# Equus caballus ATP-binding cassette, sub-family B (MDR/TAP), member 7 (ABCB7) [ENSECAP00000000917]

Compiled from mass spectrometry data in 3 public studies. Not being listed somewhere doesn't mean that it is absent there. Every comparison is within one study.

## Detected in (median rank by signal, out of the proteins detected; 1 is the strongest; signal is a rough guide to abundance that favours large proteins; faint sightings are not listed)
- right atrium: no. 1100 of 4800 (1 study)
- right ventricle: no. 1100 of 4600 (1 study)
- left atrium: no. 1300 of 3100 (3 studies, 920 to 2100)
- left ventricle: no. 1500 of 3600 (2 studies, 1100 to 1900)